JmjC domain-containing protein 5 (Kdm8) in Rattus norvegicus

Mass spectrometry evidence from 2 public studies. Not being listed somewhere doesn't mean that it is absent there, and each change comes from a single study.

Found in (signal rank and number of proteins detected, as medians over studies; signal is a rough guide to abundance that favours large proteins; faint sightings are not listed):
  left ventricle  no. 3500 of 5400 (1 study)
  INS-1E cells  no. 5300 of 10000 (1 study)

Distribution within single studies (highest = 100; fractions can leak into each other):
  fractions of INS-1E cells: cytoplasm 100, whole 38

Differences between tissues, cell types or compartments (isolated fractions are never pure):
  Rattus norvegicus INS-1E cells | cytoplasm vs total lysate | 1.8-fold higher (n=3)
  Rattus norvegicus INS-1E cells | membrane fraction vs total lysate | quantified only in total (n=3)
  Rattus norvegicus INS-1E cells | nucleus vs total lysate | quantified only in total (n=3)